== Tb927.9.9580, tubulin tyrosine ligase protein, putative in Trypanosoma brucei ==

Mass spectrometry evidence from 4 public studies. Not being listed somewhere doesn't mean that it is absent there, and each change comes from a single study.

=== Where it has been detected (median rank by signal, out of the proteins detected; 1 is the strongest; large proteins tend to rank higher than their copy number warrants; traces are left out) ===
cultured cells — no. 2200 of 3800 (2 studies, 2100 to 2400)
bloodstream form — no. 2500 of 3900 (1 study)

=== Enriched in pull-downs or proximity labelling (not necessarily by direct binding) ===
Y14-TurboID pull-down vs parental control [streptavidin pull-downs from soluble fraction of Trypanosoma brucei procyclic cells]: quantified only in Y14 (n=2)